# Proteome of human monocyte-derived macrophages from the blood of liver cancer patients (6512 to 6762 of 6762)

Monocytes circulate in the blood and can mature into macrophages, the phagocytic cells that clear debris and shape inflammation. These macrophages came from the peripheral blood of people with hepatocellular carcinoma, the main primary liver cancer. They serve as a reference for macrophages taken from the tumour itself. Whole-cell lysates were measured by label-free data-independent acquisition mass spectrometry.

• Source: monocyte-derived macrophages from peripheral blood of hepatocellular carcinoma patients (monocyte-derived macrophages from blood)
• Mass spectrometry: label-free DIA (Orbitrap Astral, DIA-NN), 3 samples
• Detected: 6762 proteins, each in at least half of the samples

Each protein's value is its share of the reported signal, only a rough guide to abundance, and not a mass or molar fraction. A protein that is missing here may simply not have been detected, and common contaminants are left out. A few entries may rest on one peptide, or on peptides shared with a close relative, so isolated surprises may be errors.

| gene name | accession | name | share (ppm) |
| --- | --- | --- | --- |
| RMND5A | Q9H871 | E3 ubiquitin-protein transferase RMND5A | 3.3 |
| C6 | P13671 | Complement component C6 | 3.3 |
| LRRC14 | Q15048 | Leucine-rich repeat-containing protein 14 | 3.3 |
| GIMAP1 | Q8WWP7 | GTPase IMAP family member 1 | 3.2 |
| D2HGDH | Q8N465 | D-2-hydroxyglutarate dehydrogenase, mitochondrial | 3.2 |
| TINF2 | A0A8V8TQ07 | TERF1 interacting nuclear factor 2 | 3.2 |
| FBXO43 | Q4G163 | F-box only protein 43 | 3.2 |
| PIGH | Q14442 | Phosphatidylinositol N-acetylglucosaminyltransferase subunit H | 3.2 |
| HUS1 | O60921 | Checkpoint protein HUS1 | 3.2 |
| DNAJB5 | O75953 | DnaJ homolog subfamily B member 5 | 3.2 |
| MARK2 | E9PC69 | non-specific serine/threonine protein kinase | 3.2 |
| A0A1B0GU92 | A0A1B0GU92 | Cathepsin D | 3.2 |
| DAG1 | Q14118 | Dystroglycan 1 | 3.2 |
| SRRM3 | A6NNA2 | Serine/arginine repetitive matrix protein 3 | 3.2 |
| MVK | Q03426 | Mevalonate kinase | 3.2 |
| NCDN | Q9UBB6 | Neurochondrin | 3.2 |
| HAUS3 | Q68CZ6 | HAUS augmin-like complex subunit 3 | 3.2 |
| MILR1 | Q7Z6M3 | Allergin-1 | 3.2 |
| DDX60L | Q5H9U9 | Probable ATP-dependent RNA helicase DDX60-like | 3.2 |
| RCCD1 | A6NED2 | RCC1 domain-containing protein 1 | 3.2 |
| PDCD7 | Q8N8D1 | Programmed cell death protein 7 | 3.2 |
| TNRC18 | O15417 | Trinucleotide repeat-containing gene 18 protein | 3.1 |
| TEF | Q10587 | Thyrotroph embryonic factor | 3.1 |
| MTERF4 | Q7Z6M4 | Transcription termination factor 4, mitochondrial | 3.1 |
| CLDND1 | Q9NY35 | Claudin domain-containing protein 1 | 3.1 |
| CYLD | Q9NQC7 | Ubiquitin carboxyl-terminal hydrolase CYLD | 3.1 |
| KCTD10 | Q9H3F6 | BTB/POZ domain-containing adapter for CUL3-mediated RhoA degradation protein 3 | 3.1 |
| E2F3 | O00716 | Transcription factor E2F3 | 3.1 |
| CLK2 | P49760 | Dual specificity protein kinase CLK2 | 3.1 |
| UBR3 | Q6ZT12 | E3 ubiquitin-protein ligase UBR3 | 3.1 |
| C11orf58 | E9PRZ9 | Small acidic protein | 3.1 |
| CLSTN1 | O94985 | Calsyntenin-1 | 3.1 |
| MKRN1 | Q9UHC7 | E3 ubiquitin-protein ligase makorin-1 | 3.1 |
| CLEC5A | Q9NY25 | C-type lectin domain family 5 member A | 3.1 |
| RIPK2 | O43353 | Receptor-interacting serine/threonine-protein kinase 2 | 3.1 |
| CCDC50 | Q8IVM0 | Coiled-coil domain-containing protein 50 | 3.1 |
| GBA2 | Q9HCG7 | Non-lysosomal glucosylceramidase | 3.1 |
| MAPK13 | O15264 | Mitogen-activated protein kinase 13 | 3.1 |
| TMEM38B | Q9NVV0 | Trimeric intracellular cation channel type B | 3 |
| RIMS3 | Q9UJD0 | Regulating synaptic membrane exocytosis protein 3 | 3 |
| CDC42SE2 | Q9NRR3 | CDC42 small effector protein 2 | 3 |
| LTN1 | O94822 | E3 ubiquitin-protein ligase listerin | 3 |
| CCDC28A | Q8IWP9 | Coiled-coil domain-containing protein 28A | 3 |
| STARD4 | Q96DR4 | StAR-related lipid transfer protein 4 | 3 |
| GMPR | P36959 | GMP reductase 1 | 3 |
| SLC39A6 | Q13433 | Zinc transporter ZIP6 | 3 |
| EIF2D | P41214 | Eukaryotic translation initiation factor 2D | 3 |
| AGAP1 | E7EUN2 | ArfGAP with GTPase domain, ankyrin repeat and PH domain 1 | 3 |
| CACNA2D1 | P54289 | Voltage-dependent calcium channel subunit alpha-2/delta-1 | 3 |
| BTD | P43251 | Biotinidase | 3 |
| PPP6R2 | O75170 | Serine/threonine-protein phosphatase 6 regulatory subunit 2 | 3 |
| NHSL3 | Q9P206 | NHS-like protein 3 | 3 |
| SPRY4 | Q9C004 | Protein sprouty homolog 4 | 3 |
| NIPA2 | Q8N8Q9 | Magnesium transporter NIPA2 | 3 |
| RNF214 | Q8ND24 | RING finger protein 214 | 3 |
| KANK1 | Q14678 | KN motif and ankyrin repeat domain-containing protein 1 | 2.9 |
| FOXO3 | O43524 | Forkhead box protein O3 | 2.9 |
| ERCC6 | Q03468 | DNA excision repair protein ERCC-6 | 2.9 |
| TOP1MT | E5RIC7 | DNA topoisomerase I | 2.9 |
| ATF7 | P17544 | Cyclic AMP-dependent transcription factor ATF-7 | 2.9 |
| RHBDD1 | Q8TEB9 | Rhomboid-related protein 4 | 2.9 |
| YJU2B | P13994 | Probable splicing factor YJU2B | 2.9 |
| TLN2 | Q9Y4G6 | Talin-2 | 2.9 |
| SHARPIN | Q9H0F6 | Sharpin | 2.9 |
| PNPLA4 | P41247 | Patatin-like phospholipase domain-containing protein 4 | 2.9 |
| VPS13B | Q7Z7G8 | Intermembrane lipid transfer protein VPS13B | 2.9 |
| IFI6 | P09912 | Interferon alpha-inducible protein 6 | 2.9 |
| SRBD1 | Q8N5C6 | S1 RNA-binding domain-containing protein 1 | 2.8 |
| ADIPOR2 | Q86V24 | Adiponectin receptor protein 2 | 2.8 |
| ODF2 | Q5BJF6 | Outer dense fiber protein 2 | 2.8 |
| C14orf119 | Q9NWQ9 | Uncharacterized protein C14orf119 | 2.8 |
| EPHX2 | P34913 | Bifunctional epoxide hydrolase 2 | 2.8 |
| SNX8 | Q9Y5X2 | Sorting nexin-8 | 2.8 |
| DHX40 | Q8IX18 | Probable ATP-dependent RNA helicase DHX40 | 2.8 |
| RGPD1 | A0A286YES2 | RANBP2 like and GRIP domain containing 1 | 2.8 |
| CDK19 | Q9BWU1 | Cyclin-dependent kinase 19 | 2.8 |
| CNTNAP4 | Q9C0A0 | Contactin-associated protein-like 4 | 2.8 |
| IMPACT | Q9P2X3 | Protein IMPACT | 2.8 |
| FBXO7 | Q9Y3I1 | F-box only protein 7 | 2.8 |
| ZFX | P17010 | Zinc finger X-chromosomal protein | 2.8 |
| RAPH1 | C9K0J5 | Ras association (RalGDS/AF-6) and pleckstrin homology domains 1 | 2.8 |
| ZNF579 | Q8NAF0 | Zinc finger protein 579 | 2.7 |
| AACS | Q86V21 | Acetoacetyl-CoA synthetase | 2.7 |
| CTU2 | Q2VPK5 | Cytoplasmic tRNA 2-thiolation protein 2 | 2.7 |
| AEBP2 | Q6ZN18 | Zinc finger protein AEBP2 | 2.7 |
| SLC26A6 | Q9BXS9 | Solute carrier family 26 member 6 | 2.7 |
| KMT5A | Q9NQR1 | N-lysine methyltransferase KMT5A | 2.7 |
| OCRL | Q01968 | Inositol polyphosphate 5-phosphatase OCRL | 2.7 |
| TJP1 | A0A087X0K9 | Tight junction protein 1 | 2.7 |
| FANCI | Q9NVI1 | Fanconi anemia group I protein | 2.7 |
| RFK | Q969G6 | Riboflavin kinase | 2.7 |
| SRR | Q9GZT4 | Serine racemase | 2.7 |
| TRAF2 | Q12933 | TNF receptor-associated factor 2 | 2.7 |
| ZC3H7A | Q8IWR0 | Zinc finger CCCH domain-containing protein 7A | 2.7 |
| SLC38A9 | Q8NBW4 | Neutral amino acid transporter 9 | 2.6 |
| PKIB | A0A8Q3SIW0 | cAMP-dependent protein kinase inhibitor beta | 2.6 |
| PLPP6 | Q8IY26 | Polyisoprenoid diphosphate/phosphate phosphohydrolase PLPP6 | 2.6 |
| TRAPPC9 | Q96Q05 | Trafficking protein particle complex subunit 9 | 2.6 |
| SCMH1 | Q96GD3 | Polycomb protein SCMH1 | 2.6 |
| PDSS1 | Q5T2R2 | All trans-polyprenyl-diphosphate synthase PDSS1 | 2.6 |
| ZNF316 | A6NFI3 | Zinc finger protein 316 | 2.6 |
| RECQL4 | O94761 | ATP-dependent DNA helicase Q4 | 2.6 |
| PDCD2L | Q9BRP1 | Programmed cell death protein 2-like | 2.6 |
| ADD1 | P35611 | Alpha-adducin | 2.6 |
| SMC5 | Q8IY18 | Structural maintenance of chromosomes protein 5 | 2.6 |
| STAU2 | Q9NUL3 | Double-stranded RNA-binding protein Staufen homolog 2 | 2.6 |
| CRCP | O75575 | DNA-directed RNA polymerase III subunit RPC9 | 2.6 |
| ESCO2 | Q56NI9 | N-acetyltransferase ESCO2 | 2.6 |
| PHACTR4 | Q8IZ21 | Phosphatase and actin regulator 4 | 2.6 |
| SRPK2 | P78362 | SRSF protein kinase 2 | 2.5 |
| NDFIP2 | A0A8V8TQM3 | Nedd4 family interacting protein 2 | 2.5 |
| CENPF | P49454 | Centromere protein F | 2.5 |
| MYCBP2 | O75592 | E3 ubiquitin-protein ligase MYCBP2 | 2.5 |
| DLX3 | O60479 | Homeobox protein DLX-3 | 2.5 |
| CEP350 | Q5VT06 | Centrosome-associated protein 350 | 2.5 |
| DIPK1B | Q5VUD6 | Divergent protein kinase domain 1B | 2.5 |
| TDRD3 | Q9H7E2 | Tudor domain-containing protein 3 | 2.5 |
| ZEB1 | P37275 | Zinc finger E-box-binding homeobox 1 | 2.5 |
| INO80B | Q9C086 | INO80 complex subunit B | 2.5 |
| WDR17 | Q8IZU2 | WD repeat-containing protein 17 | 2.5 |
| DAGLA | Q9Y4D2 | Diacylglycerol lipase-alpha | 2.5 |
| WDR20 | Q8TBZ3 | WD repeat-containing protein 20 | 2.5 |
| CLEC16A | A0A8V8TR67 | C-type lectin domain containing 16A | 2.5 |
| RECK | O95980 | Reversion-inducing cysteine-rich protein with Kazal motifs | 2.5 |
| MCRIP2 | Q9BUT9 | MAPK regulated corepressor interacting protein 2 | 2.5 |
| SPPL2B | Q8TCT7 | Signal peptide peptidase-like 2B | 2.5 |
| DNM3 | H0YBC6 | dynamin GTPase | 2.5 |
| DOCK6 | Q96HP0 | Dedicator of cytokinesis protein 6 | 2.4 |
| STK39 | A0A8V8TKT5 | non-specific serine/threonine protein kinase | 2.4 |
| ANKRD30B | Q9BXX2 | Ankyrin repeat domain-containing protein 30B | 2.4 |
| CBX4 | O00257 | E3 SUMO-protein ligase CBX4 | 2.4 |
| ZMIZ2 | Q8NF64 | Zinc finger MIZ domain-containing protein 2 | 2.4 |
| SENP6 | Q9GZR1 | Sentrin-specific protease 6 | 2.4 |
| TSEN34 | Q9BSV6 | tRNA-splicing endonuclease subunit Sen34 | 2.4 |
| C15orf38-AP3S2 | A0A0A6YYH1 | Arpin | 2.4 |
| ZNF587B | A0A494C1I7 | Zinc finger protein 587B | 2.4 |
| CPEB2 | Q7Z5Q1 | Cytoplasmic polyadenylation element-binding protein 2 | 2.4 |
| C2orf69 | Q8N8R5 | Mitochondrial protein C2orf69 | 2.4 |
| KXD1 | Q9BQD3 | KxDL motif-containing protein 1 | 2.4 |
| ELL3 | Q9HB65 | RNA polymerase II elongation factor ELL3 | 2.4 |
| OAF | Q86UD1 | Out at first protein homolog | 2.3 |
| NCOA2 | Q15596 | Nuclear receptor coactivator 2 | 2.3 |
| ZDHHC17 | Q8IUH5 | Palmitoyltransferase ZDHHC17 | 2.3 |
| HEATR5B | Q9P2D3 | HEAT repeat-containing protein 5B | 2.3 |
| ZNF143 | P52747 | Zinc finger protein 143 | 2.3 |
| ZNF532 | Q9HCE3 | Zinc finger protein 532 | 2.3 |
| C16orf96 | A6NNT2 | Uncharacterized protein C16orf96 | 2.3 |
| YAP1 | P46937 | Transcriptional coactivator YAP1 | 2.3 |
| CMTR2 | Q8IYT2 | Cap-specific mRNA (nucleoside-2'-O-)-methyltransferase 2 | 2.3 |
| RGS14 | O43566 | Regulator of G-protein signaling 14 | 2.3 |
| PLD2 | O14939 | Phospholipase D2 | 2.3 |
| MEFV | O15553 | Pyrin | 2.3 |
| SLC16A7 | O60669 | Monocarboxylate transporter 2 | 2.2 |
| PRADC1 | Q9BSG0 | Protease-associated domain-containing protein 1 | 2.2 |
| ADPRH | P54922 | ADP-ribosylhydrolase ARH1 | 2.2 |
| SUMO3 | P55854 | Small ubiquitin-related modifier 3 | 2.2 |
| FNTB | P49356 | Protein farnesyltransferase subunit beta | 2.2 |
| SMG5 | Q9UPR3 | Nonsense-mediated mRNA decay factor SMG5 | 2.2 |
| MED21 | Q13503 | Mediator of RNA polymerase II transcription subunit 21 | 2.2 |
| NOS1AP | O75052 | Carboxyl-terminal PDZ ligand of neuronal nitric oxide synthase protein | 2.2 |
| CROT | Q9UKG9 | Peroxisomal carnitine O-octanoyltransferase | 2.1 |
| ZFYVE19 | Q96K21 | Abscission/NoCut checkpoint regulator | 2.1 |
| MEGF8 | Q7Z7M0 | Multiple epidermal growth factor-like domains protein 8 | 2.1 |
| ANKRD27 | Q96NW4 | Ankyrin repeat domain-containing protein 27 | 2.1 |
| SSBP4 | Q9BWG4 | Single-stranded DNA-binding protein 4 | 2.1 |
| ACYP2 | F8WA34 | Acylphosphatase | 2.1 |
| ERICH1 | Q86X53 | Glutamate-rich protein 1 | 2.1 |
| PBX3 | P40426 | Pre-B-cell leukemia transcription factor 3 | 2.1 |
| SLC25A35 | Q3KQZ1 | Solute carrier family 25 member 35 | 2.1 |
| PI4KB | Q9UBF8 | Phosphatidylinositol 4-kinase beta | 2.1 |
| RFXAP | O00287 | Regulatory factor X-associated protein | 2.1 |
| RNASEH1 | O60930 | Ribonuclease H1 | 2 |
| EBAG9 | O00559 | Receptor-binding cancer antigen expressed on SiSo cells | 2 |
| COG8 | Q96MW5 | Conserved oligomeric Golgi complex subunit 8 | 2 |
| VPS53 | Q5VIR6 | Vacuolar protein sorting-associated protein 53 homolog | 2 |
| DERPC | P0CG12 | Decreased expression in renal and prostate cancer protein | 2 |
| TMEM9 | Q9P0T7 | Proton-transporting V-type ATPase complex assembly regulator TMEM9 | 2 |
| ANGEL2 | Q5VTE6 | Protein angel homolog 2 | 2 |
| FAM8A1 | Q9UBU6 | Protein FAM8A1 | 1.9 |
| CAMLG | P49069 | Guided entry of tail-anchored proteins factor CAMLG | 1.9 |
| EYA3 | Q99504 | Protein phosphatase EYA3 | 1.9 |
| GIMAP2 | Q9UG22 | GTPase IMAP family member 2 | 1.9 |
| ZNF292 | O60281 | Zinc finger protein 292 | 1.9 |
| PLEKHF1 | Q96S99 | Pleckstrin homology domain-containing family F member 1 | 1.9 |
| CEP83 | Q9Y592 | Centrosomal protein of 83 kDa | 1.9 |
| TUSC1 | Q2TAM9 | Tumor suppressor candidate gene 1 protein | 1.9 |
| H2BC13 | Q99880 | Histone H2B type 1-L | 1.9 |
| MST1 | P26927 | Hepatocyte growth factor-like protein | 1.9 |
| POU4F2 | Q12837 | POU domain, class 4, transcription factor 2 | 1.9 |
| TANGO6 | Q9C0B7 | Transport and Golgi organization protein 6 homolog | 1.8 |
| ZNF428 | Q96B54 | Zinc finger protein 428 | 1.8 |
| HMGN2 | P05204 | Non-histone chromosomal protein HMG-17 | 1.8 |
| FBXO11 | Q86XK2 | F-box only protein 11 | 1.8 |
| TASOR2 | Q5VWN6 | Protein TASOR 2 | 1.8 |
| ATN1 | P54259 | Atrophin-1 | 1.8 |
| EEFSEC | P57772 | Selenocysteine-specific elongation factor | 1.8 |
| LZTR1 | Q8N653 | Leucine-zipper-like transcriptional regulator 1 | 1.8 |
| LDB3 | O75112 | LIM domain-binding protein 3 | 1.8 |
| NUDT8 | Q8WV74 | Mitochondrial coenzyme A diphosphatase NUDT8 | 1.8 |
| FAM168B | A1KXE4 | Myelin-associated neurite-outgrowth inhibitor | 1.7 |
| CARD6 | Q9BX69 | Caspase recruitment domain-containing protein 6 | 1.7 |
| RHOBTB3 | H0Y9P6 | Rho related BTB domain containing 3 | 1.7 |
| HPS5 | Q9UPZ3 | BLOC-2 complex member HPS5 | 1.7 |
| USP42 | Q9H9J4 | Ubiquitin carboxyl-terminal hydrolase 42 | 1.7 |
| ZNHIT2 | Q9UHR6 | Zinc finger HIT domain-containing protein 2 | 1.7 |
| MED7 | O43513 | Mediator of RNA polymerase II transcription subunit 7 | 1.7 |
| MANBAL | Q9NQG1 | Protein MANBAL | 1.7 |
| MYOC | Q99972 | Myocilin | 1.6 |
| C5orf24 | Q7Z6I8 | UPF0461 protein C5orf24 | 1.6 |
| ERF | P50548 | ETS domain-containing transcription factor ERF | 1.6 |
| KIF11 | P52732 | Kinesin-like protein KIF11 | 1.6 |
| FBXO30 | Q8TB52 | F-box only protein 30 | 1.6 |
| ALKBH1 | Q13686 | Nucleic acid dioxygenase ALKBH1 | 1.6 |
| BLM | P54132 | RecQ-like DNA helicase BLM | 1.6 |
| MSL2 | Q9HCI7 | E3 ubiquitin-protein ligase MSL2 | 1.6 |
| EFEMP1 | Q12805 | EGF-containing fibulin-like extracellular matrix protein 1 | 1.6 |
| EIF4EBP2 | Q13542 | Eukaryotic translation initiation factor 4E-binding protein 2 | 1.6 |
| TRIM38 | O00635 | E3 ubiquitin-protein ligase TRIM38 | 1.6 |
| CLIC6 | Q96NY7 | Chloride intracellular channel protein 6 | 1.5 |
| GFOD1 | Q9NXC2 | Glucose-fructose oxidoreductase domain-containing protein 1 | 1.5 |
| KIFC3 | Q9BVG8 | Kinesin-like protein KIFC3 | 1.5 |
| ZZZ3 | Q8IYH5 | ZZ-type zinc finger-containing protein 3 | 1.5 |
| TSPAN31 | Q12999 | Tetraspanin-31 | 1.5 |
| ZBTB33 | Q86T24 | Transcriptional regulator Kaiso | 1.5 |
| DCAF5 | Q96JK2 | DDB1- and CUL4-associated factor 5 | 1.5 |
| PHACTR2 | J3KP75 | Phosphatase and actin regulator | 1.5 |
| EOMES | O95936 | Eomesodermin homolog | 1.4 |
| GINS4 | Q9BRT9 | DNA replication complex GINS protein SLD5 | 1.4 |
| PWWP3A | Q2TAK8 | PWWP domain-containing DNA repair factor 3A | 1.4 |
| ZBTB34 | Q8NCN2 | Zinc finger and BTB domain-containing protein 34 | 1.4 |
| HSP90AA5P | Q58FG0 | Putative heat shock protein HSP 90-alpha A5 | 1.4 |
| C1QC | P02747 | Complement C1q subcomponent subunit C | 1.4 |
| ATF6 | P18850 | Cyclic AMP-dependent transcription factor ATF-6 alpha | 1.4 |
| TBC1D16 | I3L4U4 | TBC1 domain family member 16 | 1.4 |
| DCAF11 | Q8TEB1 | DDB1- and CUL4-associated factor 11 | 1.3 |
| KANSL3 | Q9P2N6 | KAT8 regulatory NSL complex subunit 3 | 1.3 |
| NR2C2AP | Q86WQ0 | Nuclear receptor 2C2-associated protein | 1.3 |
| HAUS5 | O94927 | HAUS augmin-like complex subunit 5 | 1.2 |
| PIKFYVE | Q9Y2I7 | 1-phosphatidylinositol 3-phosphate 5-kinase | 1.2 |
| SEPTIN3 | A0A2R8Y4H2 | Septin 3 | 1.2 |
| ZDHHC18 | Q9NUE0 | Palmitoyltransferase ZDHHC18 | 1.2 |
| STAT2 | P52630 | Signal transducer and activator of transcription 2 | 1.2 |
| C1orf122 | Q6ZSJ8 | Uncharacterized protein C1orf122 | 1.1 |
| RALGAPA1 | A0A1B0GUI1 | Ral GTPase activating protein catalytic subunit alpha 1 | 1.1 |
| TRPM3 | Q4VXD4 | Transient receptor potential cation channel subfamily M member 3 | 0.95 |
| SMARCAD1 | Q9H4L7 | SWI/SNF-related matrix-associated actin-dependent regulator of chromatin subfamily A containing DEAD/H box 1 | 0.84 |
| UNC5C | O95185 | Netrin receptor UNC5C | 0.8 |
| BLOC1S3 | Q6QNY0 | Biogenesis of lysosome-related organelles complex 1 subunit 3 | 0.77 |
| CPNE7 | Q9UBL6 | Copine-7 | 0.57 |
| TSC1 | Q92574 | Hamartin | 0.53 |
| DVL2 | I3L2N2 | Dishevelled segment polarity protein 2 | 0.48 |